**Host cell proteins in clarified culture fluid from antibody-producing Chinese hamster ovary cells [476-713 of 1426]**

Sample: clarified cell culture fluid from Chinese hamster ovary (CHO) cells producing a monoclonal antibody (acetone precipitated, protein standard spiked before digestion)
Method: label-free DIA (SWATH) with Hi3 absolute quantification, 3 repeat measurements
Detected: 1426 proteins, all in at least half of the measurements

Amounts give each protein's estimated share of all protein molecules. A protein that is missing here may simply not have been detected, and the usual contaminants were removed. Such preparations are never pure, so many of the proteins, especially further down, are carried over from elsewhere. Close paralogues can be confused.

I79_002087 (High mobility group protein B1): 0.038%; I79_013537 (ELAV-like protein): 0.038%; I79_006608 (Mesencephalic astrocyte-derived neurotrophic factor): 0.038%; Esd (S-formylglutathione hydrolase): 0.038%; I79_022378 (Ras GTPase-activating-like protein IQGAP1): 0.038%; I79_017258 (ADP-ribosylhydrolase ARH1): 0.038%; I79_005753 (Alpha-galactosidase): 0.038%; I79_022355 (Carbonyl reductase [NADPH] 1): 0.038%; Ostf1 (Osteoclast-stimulating factor 1): 0.038%; Dstn (Destrin): 0.038%; I79_014638 (SUMO-activating enzyme subunit 2): 0.038%; Cdk5 (Cyclin-dependent kinase 5): 0.037%.
I79_003112 (ADP-ribosylation factor): 0.037%; I79_000906 (NADP-dependent malic enzyme): 0.037%; Qars1 (Glutamine--tRNA ligase): 0.037%; I79_004454 (Programmed cell death 6-interacting protein): 0.037%; Cyria (CYFIP-related Rac1 interactor A): 0.036%; I79_022093 (Spermidine synthase): 0.036%; I79_011363 (High mobility group protein B2): 0.036%; Rps21 (40S ribosomal protein S21): 0.036%; Coro1c (Coronin): 0.036%; Pdlim1 (PDZ and LIM domain 1 (elfin)): 0.036%; I79_015621 (eIF5-mimic protein 1): 0.036%; Pfdn6 (Prefoldin subunit 6): 0.036%.
Xpnpep1 (Xaa-Pro aminopeptidase 1): 0.035%; I79_023202 (Endothelial differentiation-related factor 1): 0.035%; I79_004246 (60S ribosomal protein L6): 0.035%; Cttn (Src substrate cortactin): 0.035%; I79_021415 (Voltage-gated potassium channel subunit beta-1): 0.035%; I79_009930 (Collagen alpha-1(XII) chain): 0.035%; H671_1g1638 (Tropomyosin alpha-1 chain-like protein): 0.035%; Slc9a3r1 (Na(+)/H(+) exchange regulatory cofactor NHE-RF): 0.035%; LOC100764272 (Small ribosomal subunit protein uS8): 0.035%; I79_003466 (Small ribosomal subunit protein uS13): 0.034%; LOC100763954 (Amine oxidase): 0.034%; I79_024849 (26S proteasome non-ATPase regulatory subunit 5): 0.034%.
Arcn1 (Coatomer subunit delta): 0.034%; I79_001115 (Amyloid beta precursor like protein 2): 0.034%; I79_018768 (aldehyde dehydrogenase (NAD(+))): 0.034%; Rps3a (Small ribosomal subunit protein eS1): 0.034%; I79_020426 (receptor protein-tyrosine kinase): 0.034%; I79_013789 (Cordon-bleu protein-like 1): 0.034%; Snrpd1 (Small nuclear ribonucleoprotein Sm D1): 0.034%; I79_007293 (procollagen-lysine 5-dioxygenase): 0.034%; Ada (Adenosine deaminase): 0.034%; Atox1 (Copper transport protein ATOX1): 0.034%; I79_021947 (Transmembrane protein 132A): 0.034%; Dctn2 (Dynactin subunit 2): 0.034%.
Iars1 (Isoleucine--tRNA ligase, cytoplasmic): 0.034%; I79_004874 (Kinesin-like protein): 0.034%; I79_018640 (Histidyl-tRNA synthetase): 0.033%; I79_009142 (Eukaryotic peptide chain release factor subunit 1): 0.033%; I79_025790 (Replication protein A 70 kDa DNA-binding subunit): 0.033%; I79_023952 (UDP-N-acetylhexosamine pyrophosphorylase-like protein 1): 0.033%; Ppt1 (Palmitoyl-protein thioesterase 1): 0.033%; I79_019087 (EH domain-containing protein 1): 0.033%; Alcam (CD166 antigen): 0.033%; Sar1b (small monomeric GTPase): 0.033%; I79_001065 (26S proteasome non-ATPase regulatory subunit 11): 0.033%; I79_009555 (Glutamine synthetase): 0.033%.
Eif5a (Eukaryotic translation initiation factor 5A): 0.032%; H671_2g5856 (PC4 and SFRS1-interacting protein): 0.032%; PROSC (Pyridoxal phosphate homeostasis protein): 0.032%; I79_009422 (acylphosphatase): 0.032%; I79_006363 (Heterogeneous nuclear ribonucleoprotein U): 0.032%; Prdx5 (Peroxiredoxin-5): 0.032%; Mesd (LRP chaperone MESD): 0.032%; I79_016752 (L-asparaginase): 0.032%; Man2b1 (Alpha-mannosidase): 0.032%; I79_020190 (General vesicular transport factor p115): 0.032%; Ilf3 (Interleukin enhancer-binding factor 3): 0.032%; Vnn1 (Pantetheinase): 0.032%.
I79_017867 (Prolyl endopeptidase): 0.032%; I79_020563 (RNA transcription, translation and transport factor protein): 0.032%; I79_006528 (Translationally-controlled tumor protein): 0.031%; Bag3 (BAG family molecular chaperone regulator 3): 0.031%; I79_003606 (alpha-mannosidase): 0.031%; Aifm1 (Apoptosis-inducing factor 1, mitochondrial): 0.031%; I79_023269 (Isoamyl acetate-hydrolyzing esterase 1 homolog): 0.031%; I79_004748 (Branched-chain-amino-acid aminotransferase): 0.031%; Psmd6 (26S proteasome non-ATPase regulatory subunit 6): 0.031%; I79_018582 (Hsc70-interacting protein): 0.031%; Uap1 (UDP-N-acetylhexosamine pyrophosphorylase): 0.031%; Prmt1 (type I protein arginine methyltransferase): 0.031%.
Abce1 (ATP-binding cassette sub-family E member 1): 0.031%; Shmt2 (Serine hydroxymethyltransferase): 0.03%; I79_019581 (Pre-mRNA 3'-end-processing factor FIP1): 0.03%; I79_020067 (Xaa-Pro dipeptidase): 0.03%; Pfdn5 (Prefoldin subunit 5): 0.03%; I79_022627 (Exportin-1): 0.03%; I79_024197 (Lactadherin): 0.03%; I79_015153 (Adenylosuccinate lyase): 0.03%; I79_013736 (Thioredoxin domain-containing protein 17): 0.03%; Ssb (Lupus La protein homolog): 0.03%; EIF3C (Eukaryotic translation initiation factor 3 subunit C): 0.03%; I79_004125 (Heterogeneous nuclear ribonucleoprotein A3): 0.03%.
I79_019736 (Ubiquitin thioesterase OTUB1): 0.03%; Naga (Alpha-galactosidase): 0.029%; Ddr2 (Discoidin domain-containing receptor 2): 0.029%; I79_018191 (45 kDa calcium-binding protein): 0.029%; I79_009136 (Nucleotide exchange factor SIL1): 0.029%; Acp1 (Low molecular weight phosphotyrosine protein phosphatase): 0.029%; Scpep1 (Carboxypeptidase): 0.029%; I79_021569 (ATP-dependent RNA helicase DHX15): 0.029%; I79_000383 (Importin-5): 0.029%; Eif4g1 (Eukaryotic translation initiation factor 4 gamma 1): 0.029%; S100a4 (Protein S100): 0.029%; I79_021281 (von Willebrand factor A domain-containing protein 5A): 0.029%.
Sec23a (Protein transport protein SEC23): 0.029%; I79_012984 (V-type proton ATPase subunit E 1): 0.029%; I79_000735 (Coatomer subunit beta'): 0.029%; I79_016939 (Non-muscle caldesmon): 0.029%; I79_004280 (Actin-related protein 2/3 complex subunit 3): 0.029%; Ddx5 (Probable ATP-dependent RNA helicase DDX5): 0.029%; I79_010528 (Activated RNA polymerase II transcriptional coactivator p15): 0.029%; I79_018995 (Plasminogen activator inhibitor 1 RNA-binding protein): 0.029%; LOC100773835 (Myosin regulatory light chain 12B): 0.029%; I79_007174 (Splicing factor, proline-and glutamine-rich): 0.029%; Tars1 (threonine--tRNA ligase): 0.029%; Ap2a2 (AP-2 complex subunit alpha): 0.029%.
Dnph1 (2'-deoxynucleoside 5'-phosphate N-hydrolase 1): 0.029%; I79_013398 (Protein arginine N-methyltransferase 5): 0.028%; I79_002836 (Vitamin K-dependent protein S): 0.028%; Vta1 (Vacuolar protein sorting-associated protein VTA1 homolog): 0.028%; I79_012406 (U1 small nuclear ribonucleoprotein A): 0.028%; I79_022054 (Far upstream element-binding protein 3): 0.028%; LOC100752312 (Large ribosomal subunit protein uL23): 0.028%; I79_024610 (Protein transport protein Sec31A): 0.028%; G3bp2 (Ras GTPase-activating protein-binding protein 2): 0.028%; Psmd14 (26S proteasome non-ATPase regulatory subunit 14): 0.028%; Qdpr (Dihydropteridine reductase): 0.028%; Rbbp9 (Serine hydrolase RBBP9): 0.028%.
I79_013208 (Serine/threonine-protein kinase OSR1): 0.028%; I79_015117 (Transmembrane glycoprotein NMB): 0.028%; Usp5 (Ubiquitin carboxyl-terminal hydrolase): 0.028%; I79_001504 (Metalloendopeptidase): 0.028%; I79_007540 (NMDA receptor-regulated protein 1): 0.028%; I79_010919 (Spectrin beta chain, non-erythrocytic 1): 0.027%; Arf6 (ADP-ribosylation factor 6): 0.027%; Cant1 (Soluble calcium-activated nucleotidase 1): 0.027%; I79_002615 (Deoxynucleoside triphosphate triphosphohydrolase SAMHD1): 0.027%; Csrp1 (Cysteine and glycine-rich protein 1): 0.027%; I79_003758 (Huntingtin-interacting protein K): 0.027%; I79_004663 (Cytoplasmic dynein 1 heavy chain 1): 0.027%.
Arhgap1 (Rho GTPase-activating protein 1): 0.027%; I79_012577 (Heterogeneous nuclear ribonucleoprotein H): 0.027%; I79_016847 (Transcription factor BTF3): 0.027%; I79_025029 (Large ribosomal subunit protein eL30): 0.027%; I79_005085 (Coatomer subunit epsilon): 0.027%; I79_002708 (Phosphoribosylformylglycinamidine synthase): 0.027%; I79_004955 (Nuclear ubiquitous casein and cyclin-dependent kinases substrate): 0.027%; I79_019497 (Sorting nexin-12): 0.027%; I79_007263 (Malate dehydrogenase): 0.027%; Eif2s2 (Eukaryotic translation initiation factor 2 subunit 2): 0.027%; I79_017563 (Small ribosomal subunit protein uS10): 0.027%; I79_002401 (THO complex subunit 4): 0.027%.
I79_006852 (6-phosphofructokinase): 0.026%; I79_003749 (Eukaryotic translation initiation factor 3 subunit J): 0.026%; H671_5g15038 (Cold-inducible RNA-binding protein): 0.026%; Actr1a (ARP1 actin-related protein 1A, centractin alpha): 0.026%; I79_003561 (Eukaryotic translation initiation factor 3 subunit H): 0.026%; I79_020389 (Spectrin alpha chain, brain): 0.026%; Eif2a (Eukaryotic translation initiation factor 2A): 0.026%; Acot7 (Cytosolic acyl coenzyme A thioester hydrolase): 0.026%; I79_003918 (Clathrin light chain): 0.026%; I79_023463 (Serine/threonine-protein phosphatase 2A activator): 0.026%; I79_021884 (Beta-glucuronidase): 0.026%; I79_016952 (Nicotinamide phosphoribosyltransferase): 0.026%.
I79_008802 (26S proteasome regulatory subunit 7): 0.026%; I79_010782 (Small ribosomal subunit protein uS9): 0.025%; I79_002075 (Heat shock protein 105 kDa): 0.025%; I79_005807 (Dynein light intermediate chain): 0.025%; I79_008539 (Magnesium-dependent phosphatase 1): 0.025%; I79_005379 (Tropomyosin alpha-1 chain): 0.025%; I79_023266 (Fumarylacetoacetase): 0.025%; I79_021967 (Clathrin light chain): 0.025%; I79_009173 (Tudor domain-containing protein 12): 0.025%; I79_010758 (Ras and Rab interactor-like protein): 0.025%; I79_010564 (Microtubule-associated protein 1B): 0.025%; H671_3g10407 (Golgi membrane protein 1): 0.025%.
Ssrp1 (FACT complex subunit SSRP1): 0.025%; Grb2 (Growth factor receptor-bound protein 2): 0.025%; LOC100759137 (ribose-phosphate diphosphokinase): 0.025%; Got2 (Aspartate aminotransferase): 0.025%; Dnpep (Aspartyl aminopeptidase): 0.025%; Tgfbr3 (Transforming growth factor beta receptor type 3): 0.024%; Fh (Fumarate hydratase, mitochondrial): 0.024%; I79_008197 (protein-tyrosine-phosphatase): 0.024%; I79_009100 (Latent-transforming growth factor beta-binding protein 1): 0.024%; IMPDH (Inosine-5'-monophosphate dehydrogenase): 0.024%; H671_3g9054 (mitogen-activated protein kinase): 0.024%; I79_019794 (Suppressor of G2 allele of SKP1-like): 0.024%.
I79_012009 (Protein TFG): 0.024%; Banf1 (Barrier-to-autointegration factor): 0.024%; LOC100763310 (Splicing factor U2AF subunit): 0.024%; I79_013358 (Carboxypeptidase D): 0.024%; Arpc2 (Arp2/3 complex 34 kDa subunit): 0.024%; Sgta (Small glutamine-rich tetratricopeptide repeat-containing protein alpha): 0.024%; I79_007063 (Hepatocyte growth factor receptor): 0.024%; I79_020104 (Porphobilinogen deaminase): 0.024%; Dpy30 (Protein dpy-30 homolog): 0.024%; I79_019782 (AP-2 complex subunit beta): 0.024%; I79_012278 (RNA-binding protein 3): 0.024%; Vps26a (VPS26 retromer complex component A): 0.024%.
I79_018572 (Ran GTPase-activating protein 1): 0.024%; I79_001831 (Far upstream element-binding protein 1): 0.024%; Asns (Asparagine synthetase [glutamine-hydrolyzing]): 0.024%; I79_024605 (Glucosamine-6-phosphate isomerase): 0.024%; Ppcs (Phosphopantothenate--cysteine ligase): 0.024%; I79_009022 (Protein HIRA): 0.024%; Carhsp1 (Calcium-regulated heat-stable protein 1): 0.023%; H671_1g3226 (Proteasome subunit beta): 0.023%; I79_019630 (Liver carboxylesterase 1): 0.023%; Ttll12 (Tubulin tyrosine ligase-like family, member 12): 0.023%; I79_024894 (26S proteasome non-ATPase regulatory subunit 13): 0.023%; I79_012132 (Talin-1): 0.023%.
B4gat1 (Beta-1,4-glucuronyltransferase 1): 0.023%; I79_025113 (Sphingomyelin phosphodiesterase): 0.023%; I79_017545 (Serine/threonine-protein phosphatase 2A 65 kDa regulatory subunit A alpha isoform): 0.023%; I79_002692 (Large ribosomal subunit protein uL6): 0.023%; I79_022430 (Elongin-B): 0.023%; I79_002575 (Multifunctional protein CAD): 0.023%; I79_001595 (Mammalian ependymin-related protein 1): 0.023%; I79_008384 (cAMP-dependent protein kinase catalytic subunit alpha): 0.023%; LOC100752904 (H1.2 linker histone, cluster member): 0.023%; Adi1 (Acireductone dioxygenase): 0.023%; I79_005177 (AP-1 complex subunit mu-1): 0.023%; I79_007445 (Golgin subfamily B member 1): 0.023%.
Nit2 (Omega-amidase NIT2): 0.023%; I79_021035 (Rab GDP dissociation inhibitor): 0.023%; I79_008009 (Disintegrin and metalloproteinase domain-containing protein 15): 0.023%; H671_1g2333 (Glutamine synthetase): 0.023%; Plin3 (Perilipin): 0.023%; I79_000386 (Heterogeneous nuclear ribonucleoprotein A3-like 1): 0.023%; Nit1 (Deaminated glutathione amidase): 0.023%; Mars1 (Methionine--tRNA ligase, cytoplasmic): 0.023%; I79_004830 (Importin-9): 0.022%; LOC100769775 (Large ribosomal subunit protein uL22): 0.022%.